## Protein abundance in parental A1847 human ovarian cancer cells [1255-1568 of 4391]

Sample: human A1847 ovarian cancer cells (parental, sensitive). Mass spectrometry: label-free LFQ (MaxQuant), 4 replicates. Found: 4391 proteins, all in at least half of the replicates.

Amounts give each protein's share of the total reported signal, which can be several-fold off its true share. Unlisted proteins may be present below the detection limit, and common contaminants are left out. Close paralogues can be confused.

PTGR1, Prostaglandin reductase 1 [91 ppm]
RPL36A/RPL36AL, Large ribosomal subunit protein eL42 [91 ppm]
MOV10, Helicase MOV-10 [91 ppm]
RANBP3, Ran-binding protein 3 [91 ppm]
FAM98A, Protein FAM98A [91 ppm]
BPNT1, 3'(2'),5'-bisphosphate nucleotidase 1 [91 ppm]
DHRS7, Dehydrogenase/reductase SDR family member 7 [91 ppm]
NUP98, Nuclear pore complex protein Nup98-Nup96 [91 ppm]
MAD2L1, Mitotic spindle assembly checkpoint protein MAD2A [91 ppm]
KIF4A, Chromosome-associated kinesin KIF4A [90 ppm]
SF3A2, Splicing factor 3A subunit 2 [90 ppm]
SEPTIN10, Septin-10 [90 ppm]
STXBP2, Syntaxin-binding protein 2 [90 ppm]
GNAI3, Guanine nucleotide-binding protein G(i) subunit alpha-3 [90 ppm]
STRBP, Spermatid perinuclear RNA-binding protein [90 ppm]
NDUFA13, NADH dehydrogenase [ubiquinone] 1 alpha subcomplex subunit 13 [90 ppm]
BTF3L4, Transcription factor BTF3 homolog 4 [90 ppm]
PARVA, Alpha-parvin [90 ppm]
TTC1, Tetratricopeptide repeat protein 1 [90 ppm]
MTHFD2, Bifunctional methylenetetrahydrofolate dehydrogenase/cyclohydrolase, mitochondrial [89 ppm]
NCBP1, Nuclear cap-binding protein subunit 1 [89 ppm]
POP1, Ribonucleases P/MRP protein subunit POP1 [89 ppm]
ATP6V1A, V-type proton ATPase catalytic subunit A [89 ppm]
MYDGF, Myeloid-derived growth factor [89 ppm]
XPNPEP1, Xaa-Pro aminopeptidase 1 [89 ppm]
XPO5, Exportin-5 [89 ppm]
IMPA1, Inositol monophosphatase 1 [89 ppm]
GET3, ATPase GET3 [89 ppm]
ACO1, Cytoplasmic aconitate hydratase [89 ppm]
PPP1R7, Protein phosphatase 1 regulatory subunit 7 [89 ppm]
TRIM25, E3 ubiquitin/ISG15 ligase TRIM25 [89 ppm]
CIP2A, Protein CIP2A [89 ppm]
COPS8, COP9 signalosome complex subunit 8 [89 ppm]
SERPINB1, Leukocyte elastase inhibitor [88 ppm]
CUL1, Cullin-1 [88 ppm]
RHEB, GTP-binding protein Rheb [88 ppm]
MYO1B, Unconventional myosin-Ib [88 ppm]
GBF1, Golgi-specific brefeldin A-resistance guanine nucleotide exchange factor 1 [88 ppm]
PCBD1, Pterin-4-alpha-carbinolamine dehydratase [88 ppm]
TSNAX, Translin-associated protein X [88 ppm]
MOB1A/MOB1B, MOB kinase activator 1A [88 ppm]
CCDC124, Coiled-coil domain-containing protein 124 [88 ppm]
NUP107, Nuclear pore complex protein Nup107 [88 ppm]
MTCH2, Mitochondrial carrier homolog 2 [87 ppm]
DDX39A, ATP-dependent RNA helicase DDX39A [87 ppm]
EPS15L1, Epidermal growth factor receptor substrate 15-like 1 [87 ppm]
PSMF1, Proteasome inhibitor PI31 subunit [87 ppm]
TOMM22, Mitochondrial import receptor subunit TOM22 homolog [87 ppm]
SH3BGRL, Adapter SH3BGRL [87 ppm]
SCAMP1, Secretory carrier-associated membrane protein 1 [87 ppm]
UBA3, NEDD8-activating enzyme E1 catalytic subunit [87 ppm]
ACTB, Actin, cytoplasmic 1 [87 ppm]
DUSP3, Dual specificity protein phosphatase 3 [87 ppm]
GAPVD1, GTPase-activating protein and VPS9 domain-containing protein 1 [87 ppm]
USP39, Ubiquitin carboxyl-terminal hydrolase 39 [87 ppm]
ILK, Scaffold protein ILK [87 ppm]
ERGIC1, Endoplasmic reticulum-Golgi intermediate compartment protein 1 [87 ppm]
ANKRD13A, Ankyrin repeat domain-containing protein 13A [87 ppm]
BIN1, Myc box-dependent-interacting protein 1 [86 ppm]
CNBP, CCHC-type zinc finger nucleic acid binding protein [86 ppm]
DLD, Dihydrolipoyl dehydrogenase, mitochondrial [86 ppm]
PLOD2, Procollagen-lysine,2-oxoglutarate 5-dioxygenase 2 [86 ppm]
ZFR, Zinc finger RNA-binding protein [86 ppm]
BCAT1, Branched-chain-amino-acid aminotransferase, cytosolic [86 ppm]
TNPO3, Transportin-3 [86 ppm]
FKBP10, Peptidyl-prolyl cis-trans isomerase FKBP10 [86 ppm]
ASPH, Aspartyl/asparaginyl beta-hydroxylase [86 ppm]
DPH5, Diphthine methyl ester synthase [85 ppm]
CCAR1, Cell division cycle and apoptosis regulator protein 1 [85 ppm]
HEATR1, HEAT repeat-containing protein 1 [85 ppm]
WDR18, WD repeat-containing protein 18 [85 ppm]
RAD50, DNA repair protein RAD50 [85 ppm]
PDXDC1, Pyridoxal-dependent decarboxylase domain-containing protein 1 [85 ppm]
AKR1A1, Aldo-keto reductase family 1 member A1 [85 ppm]
TTLL12, Tubulin--tyrosine ligase-like protein 12 [85 ppm]
DR1, Protein Dr1 [85 ppm]
TMEM263, Transmembrane protein 263 [85 ppm]
CYB5B, Cytochrome b5 type B [85 ppm]
NAE1, NEDD8-activating enzyme E1 regulatory subunit [85 ppm]
HECTD1, E3 ubiquitin-protein ligase HECTD1 [84 ppm]
UBE2K, Ubiquitin-conjugating enzyme E2 K [84 ppm]
NUP62, Nuclear pore glycoprotein p62 [84 ppm]
BAG3, BAG family molecular chaperone regulator 3 [84 ppm]
SPART, Spartin [84 ppm]
ARF6, ADP-ribosylation factor 6 [84 ppm]
VPS29, Vacuolar protein sorting-associated protein 29 [84 ppm]
BOP1, Ribosome biogenesis protein BOP1 [84 ppm]
EXOSC4, Exosome complex component RRP41 [84 ppm]
LSM3, U6 snRNA-associated Sm-like protein LSm3 [83 ppm]
DCTN4, Dynactin subunit 4 [83 ppm]
ABRACL, Costars family protein ABRACL [83 ppm]
GMFB, Glia maturation factor beta [83 ppm]
FDXR, NADPH:adrenodoxin oxidoreductase, mitochondrial [83 ppm]
P4HA2, Prolyl 4-hydroxylase subunit alpha-2 [83 ppm]
NUP133, Nuclear pore complex protein Nup133 [83 ppm]
UTP20, Small subunit processome component 20 homolog [83 ppm]
TRMT112, Multifunctional methyltransferase subunit TRM112-like protein [83 ppm]
CLTA, Clathrin light chain A [82 ppm]
SMN1, Survival motor neuron protein [82 ppm]
OSBP, Oxysterol-binding protein 1 [82 ppm]
ADD1, Alpha-adducin [82 ppm]
STT3B, Dolichyl-diphosphooligosaccharide--protein glycosyltransferase subunit STT3B [82 ppm]
ERLIN1, Erlin-1 [82 ppm]
AK1, Adenylate kinase isoenzyme 1 [82 ppm]
LAMP1, Lysosome-associated membrane glycoprotein 1 [82 ppm]
POGLUT3, Protein O-glucosyltransferase 3 [81 ppm]
MRPS22, Small ribosomal subunit protein mS22 [81 ppm]
PREP, Prolyl endopeptidase [81 ppm]
NRAS/HRAS/KRAS, GTPase NRas [81 ppm]
TATDN1, Deoxyribonuclease TATDN1 [81 ppm]
STRN3, Striatin-3 [81 ppm]
HGS, Hepatocyte growth factor-regulated tyrosine kinase substrate [81 ppm]
SEPTIN8, Septin-8 [81 ppm]
GOLM1, Golgi membrane protein 1 [81 ppm]
ARPC3, Actin-related protein 2/3 complex subunit 3 [81 ppm]
SLK, STE20-like serine/threonine-protein kinase [81 ppm]
PES1, Pescadillo homolog [81 ppm]
PRPF31, U4/U6 small nuclear ribonucleoprotein Prp31 [81 ppm]
HYPK, Huntingtin-interacting protein K [81 ppm]
DNAJB11, DnaJ homolog subfamily B member 11 [81 ppm]
UBXN1, UBX domain-containing protein 1 [80 ppm]
SUCLG1, Succinate--CoA ligase [ADP/GDP-forming] subunit alpha, mitochondrial [80 ppm]
GPX8, Probable glutathione peroxidase 8 [80 ppm]
RAD21, Double-strand-break repair protein rad21 homolog [80 ppm]
CYFIP1, Cytoplasmic FMR1-interacting protein 1 [80 ppm]
UCHL5, Ubiquitin carboxyl-terminal hydrolase isozyme L5 [80 ppm]
FKBP15, FK506-binding protein 15 [80 ppm]
DTYMK, Thymidylate kinase [80 ppm]
CCDC47, PAT complex subunit CCDC47 [80 ppm]
ELAC2, Zinc phosphodiesterase ELAC protein 2 [80 ppm]
ACBD3, Golgi resident protein GCP60 [80 ppm]
EMD, Emerin [80 ppm]
DAZAP1, DAZ-associated protein 1 [79 ppm]
MPST, 3-mercaptopyruvate sulfurtransferase [79 ppm]
DDX23, Probable ATP-dependent RNA helicase DDX23 [79 ppm]
SNRPE, Small nuclear ribonucleoprotein E [79 ppm]
NPM3, Nucleoplasmin-3 [79 ppm]
AGFG1, Arf-GAP domain and FG repeat-containing protein 1 [79 ppm]
STT3A, Dolichyl-diphosphooligosaccharide--protein glycosyltransferase subunit STT3A [79 ppm]
SMAP, Small acidic protein [78 ppm]
MAK16, Protein MAK16 homolog [78 ppm]
CWC15, Spliceosome-associated protein CWC15 homolog [78 ppm]
ZW10, Centromere/kinetochore protein zw10 homolog [78 ppm]
RSU1, Ras suppressor protein 1 [78 ppm]
CD59, CD59 glycoprotein [78 ppm]
SWAP70, Switch-associated protein 70 [78 ppm]
CCDC43, Coiled-coil domain-containing protein 43 [78 ppm]
SART3, Spliceosome associated factor 3, U4/U6 recycling protein [78 ppm]
SON, Protein SON [78 ppm]
CAT, Catalase [78 ppm]
ARPC5L, Actin-related protein 2/3 complex subunit 5-like protein [78 ppm]
QDPR, Dihydropteridine reductase [77 ppm]
PTK7, Inactive tyrosine-protein kinase 7 [77 ppm]
CSNK2A2, Casein kinase II subunit alpha' [77 ppm]
COLGALT1, Procollagen galactosyltransferase 1 [77 ppm]
WDR75, WD repeat-containing protein 75 [77 ppm]
PDCL3, Phosducin-like protein 3 [77 ppm]
RCN2, Reticulocalbin-2 [77 ppm]
PSMG1, Proteasome assembly chaperone 1 [77 ppm]
ELP1, Elongator complex protein 1 [77 ppm]
CNN2, Calponin-2 [77 ppm]
PGP, Glycerol-3-phosphate phosphatase [77 ppm]
TIAL1, Nucleolysin TIAR [77 ppm]
NLN, Neurolysin, mitochondrial [77 ppm]
MACROH2A2, Core histone macro-H2A.2 [76 ppm]
PFDN4, Prefoldin subunit 4 [76 ppm]
BRIX1, Ribosome biogenesis protein BRX1 homolog [76 ppm]
NOP10, H/ACA ribonucleoprotein complex subunit 3 [76 ppm]
UROD, Uroporphyrinogen decarboxylase [76 ppm]
FAM98B, Protein FAM98B [76 ppm]
NDUFS3, NADH dehydrogenase [ubiquinone] iron-sulfur protein 3, mitochondrial [76 ppm]
DYNLRB1, Dynein light chain roadblock-type 1 [76 ppm]
CBX1, Chromobox protein homolog 1 [76 ppm]
ATP5F1D, ATP synthase F(1) complex subunit delta, mitochondrial [76 ppm]
EIF4EBP1, Eukaryotic translation initiation factor 4E-binding protein 1 [76 ppm]
ZNF638, Zinc finger protein 638 [76 ppm]
GGCT, Gamma-glutamylcyclotransferase [76 ppm]
YARS2, Tyrosine--tRNA ligase, mitochondrial [76 ppm]
DNAJC13, DnaJ homolog subfamily C member 13 [76 ppm]
GATAD2A, Transcriptional repressor p66-alpha [76 ppm]
MTOR, Serine/threonine-protein kinase mTOR [75 ppm]
PRR14L, Protein PRR14L [75 ppm]
NFKB2, Nuclear factor NF-kappa-B p100 subunit [75 ppm]
KIF2A, Kinesin-like protein KIF2A [75 ppm]
LMAN1, Protein ERGIC-53 [75 ppm]
RAB1B/RAB1C, Ras-related protein Rab-1B [75 ppm]
ATP5MG, ATP synthase F(0) complex subunit g, mitochondrial [75 ppm]
PALM2AKAP2, PALM2-AKAP2 fusion protein [75 ppm]
EPS8L2, Epidermal growth factor receptor kinase substrate 8-like protein 2 [75 ppm]
RAB35, Ras-related protein Rab-35 [74 ppm]
SFXN3, Sideroflexin-3 [74 ppm]
RAE1, mRNA export factor RAE1 [74 ppm]
DHX16, Pre-mRNA-splicing factor ATP-dependent RNA helicase DHX16 [74 ppm]
ACOX1, Peroxisomal acyl-coenzyme A oxidase 1 [74 ppm]
RSF1, Remodeling and spacing factor 1 [74 ppm]
AIMP2, Aminoacyl tRNA synthase complex-interacting multifunctional protein 2 [74 ppm]
TCERG1, Transcription elongation regulator 1 [74 ppm]
PPP5C, Serine/threonine-protein phosphatase 5 [74 ppm]
WDR44, WD repeat-containing protein 44 [74 ppm]
OXCT1, Succinyl-CoA:3-ketoacid coenzyme A transferase 1, mitochondrial [74 ppm]
ATP6V1C1, V-type proton ATPase subunit C 1 [74 ppm]
DYNLT1, Dynein light chain Tctex-type 1 [73 ppm]
ADI1, Acireductone dioxygenase [73 ppm]
DHX36, ATP-dependent DNA/RNA helicase DHX36 [73 ppm]
MBNL1, Muscleblind-like protein 1 [73 ppm]
DDX27, Probable ATP-dependent RNA helicase DDX27 [73 ppm]
SART1, U4/U6.U5 tri-snRNP-associated protein 1 [73 ppm]
SACM1L, Phosphatidylinositol-3-phosphatase SAC1 [73 ppm]
CDK4, Cyclin-dependent kinase 4 [73 ppm]
CLPX, ATP-dependent clpX-like chaperone, mitochondrial [73 ppm]
RAB3GAP1, Rab3 GTPase-activating protein catalytic subunit [73 ppm]
POR, NADPH--cytochrome P450 reductase [73 ppm]
IDH2, Isocitrate dehydrogenase [NADP], mitochondrial [73 ppm]
RER1, Protein RER1 [73 ppm]
PLOD3, Multifunctional procollagen lysine hydroxylase and glycosyltransferase LH3 [72 ppm]
EMC1, ER membrane protein complex subunit 1 [72 ppm]
DDAH2, Putative hydrolase DDAH2 [72 ppm]
DYNC1LI2, Cytoplasmic dynein 1 light intermediate chain 2 [72 ppm]
SMNDC1, Survival of motor neuron-related-splicing factor 30 [72 ppm]
THOC1, THO complex subunit 1 [72 ppm]
ACP1, Low molecular weight phosphotyrosine protein phosphatase [72 ppm]
TRA2B, Transformer-2 protein homolog beta [72 ppm]
HSPA2, Heat shock-related 70 kDa protein 2 [72 ppm]
KIF2C, Kinesin-like protein KIF2C [72 ppm]
PABPN1, Polyadenylate-binding protein 2 [72 ppm]
MYO6, Unconventional myosin-VI [71 ppm]
SPIN1, Spindlin-1 [71 ppm]
PDS5B, Sister chromatid cohesion protein PDS5 homolog B [71 ppm]
BST2, Bone marrow stromal antigen 2 [71 ppm]
PDS5A, Sister chromatid cohesion protein PDS5 homolog A [71 ppm]
STUB1, E3 ubiquitin-protein ligase CHIP [71 ppm]
SLC25A13, Electrogenic aspartate/glutamate antiporter SLC25A13, mitochondrial [71 ppm]
HM13, Signal peptide peptidase [71 ppm]
SMCHD1, Structural maintenance of chromosomes flexible hinge domain-containing protein 1 [71 ppm]
POLDIP3, Polymerase delta-interacting protein 3 [70 ppm]
BLVRB, Flavin reductase (NADPH) [70 ppm]
SUCLG2, Succinate--CoA ligase [GDP-forming] subunit beta, mitochondrial [70 ppm]
S100A16, Protein S100-A16 [70 ppm]
CORO7, Coronin-7 [70 ppm]
PGM3, Phosphoacetylglucosamine mutase [70 ppm]
KIFBP, KIF-binding protein [70 ppm]
HDGFL2, Hepatoma-derived growth factor-related protein 2 [70 ppm]
ARHGAP17, Rho GTPase-activating protein 17 [70 ppm]
QKI, KH domain-containing RNA-binding protein QKI [70 ppm]
RALA, Ras-related protein Ral-A [70 ppm]
TUBA4A, Tubulin alpha-4A chain [70 ppm]
RGS10, Regulator of G-protein signaling 10 [70 ppm]
PPAN, Suppressor of SWI4 1 homolog [70 ppm]
CIT, Citron Rho-interacting kinase [70 ppm]
GPKOW, G-patch domain and KOW motifs-containing protein [69 ppm]
GNL1, Guanine nucleotide-binding protein-like 1 [69 ppm]
ACSL3, Fatty acid CoA ligase Acsl3 [69 ppm]
MAP2K1, Dual specificity mitogen-activated protein kinase kinase 1 [69 ppm]
TMEM33, Transmembrane protein 33 [69 ppm]
NDRG3, Protein NDRG3 [69 ppm]
ZPR1, Zinc finger protein ZPR1 [69 ppm]
DDX24, ATP-dependent RNA helicase DDX24 [69 ppm]
BMS1, Ribosome biogenesis protein BMS1 homolog [69 ppm]
TFG, Protein TFG [69 ppm]
FAM91A1, Protein FAM91A1 [69 ppm]
CD47, Leukocyte surface antigen CD47 [69 ppm]
DDX20, Probable ATP-dependent RNA helicase DDX20 [69 ppm]
SDC1, Syndecan-1 [68 ppm]
ENO3, Beta-enolase [68 ppm]
ARPC1A, Actin-related protein 2/3 complex subunit 1A [68 ppm]
POLR2A, DNA-directed RNA polymerase II subunit RPB1 [68 ppm]
SRSF5, Serine/arginine-rich splicing factor 5 [68 ppm]
RPS27A/UBB/UBC, Ubiquitin-ribosomal protein eS31 fusion protein [68 ppm]
ABCD3, ATP-binding cassette sub-family D member 3 [68 ppm]
NUP85, Nuclear pore complex protein Nup85 [68 ppm]
NUP35, Nucleoporin NUP35 [68 ppm]
AFG3L2, Mitochondrial inner membrane m-AAA protease component AFG3L2 [68 ppm]
CEP192, Centrosomal protein of 192 kDa [68 ppm]
OSTF1, Osteoclast-stimulating factor 1 [68 ppm]
ATP6V0D1, V-type proton ATPase subunit d 1 [67 ppm]
NOC2L, Nucleolar complex protein 2 homolog [67 ppm]
DUS3L, tRNA-dihydrouridine(47) synthase [NAD(P)(+)]-like [67 ppm]
OGA, Protein O-GlcNAcase [67 ppm]
LBR, Delta(14)-sterol reductase LBR [67 ppm]
DIAPH3, Protein diaphanous homolog 3 [67 ppm]
PRKAR1A, cAMP-dependent protein kinase type I-alpha regulatory subunit [67 ppm]
ROCK2, Rho-associated protein kinase 2 [67 ppm]
KIF23, Kinesin-like protein KIF23 [67 ppm]
PBDC1, Protein PBDC1 [67 ppm]
GAR1, H/ACA ribonucleoprotein complex subunit 1 [67 ppm]
CSTF2, Cleavage stimulation factor subunit 2 [67 ppm]
PSMD9, 26S proteasome non-ATPase regulatory subunit 9 [67 ppm]
FTH1, Ferritin heavy chain [66 ppm]
MDC1, Mediator of DNA damage checkpoint protein 1 [66 ppm]
OGT, UDP-N-acetylglucosamine--peptide N-acetylglucosaminyltransferase 110 kDa subunit [66 ppm]
PRPF6, Pre-mRNA-processing factor 6 [66 ppm]
HERC4, Probable E3 ubiquitin-protein ligase HERC4 [66 ppm]
RRP12, RRP12-like protein [66 ppm]
AP2A2, AP-2 complex subunit alpha-2 [66 ppm]
OPA1, Dynamin-like GTPase OPA1, mitochondrial [66 ppm]
PBK, Lymphokine-activated killer T-cell-originated protein kinase [66 ppm]
COX20, Cytochrome c oxidase assembly protein COX20, mitochondrial [66 ppm]
EIF2B1, Translation initiation factor eIF2B subunit alpha [66 ppm]
DNMBP, Dynamin-binding protein [66 ppm]
FIP1L1, Pre-mRNA 3'-end-processing factor FIP1 [66 ppm]
CELF1, CUGBP Elav-like family member 1 [66 ppm]
RALB, Ras-related protein Ral-B [66 ppm]
USP9X, Ubiquitin carboxyl-terminal hydrolase 9X [65 ppm]
WDR6, tRNA (34-2'-O)-methyltransferase regulator WDR6 [65 ppm]
ZRANB2, Zinc finger Ran-binding domain-containing protein 2 [65 ppm]
ZC3H15, Zinc finger CCCH domain-containing protein 15 [65 ppm]
EXOSC6, Exosome complex component MTR3 [65 ppm]
ARFGAP1, ADP-ribosylation factor GTPase-activating protein 1 [65 ppm]
NOL11, Nucleolar protein 11 [65 ppm]
SMARCC1, SWI/SNF complex subunit SMARCC1 [65 ppm]
EPB41L5, Band 4.1-like protein 5 [65 ppm]
ERP44, Endoplasmic reticulum resident protein 44 [65 ppm]
STX7, Syntaxin-7 [65 ppm]
EIF2AK2, Interferon-induced, double-stranded RNA-activated protein kinase [64 ppm]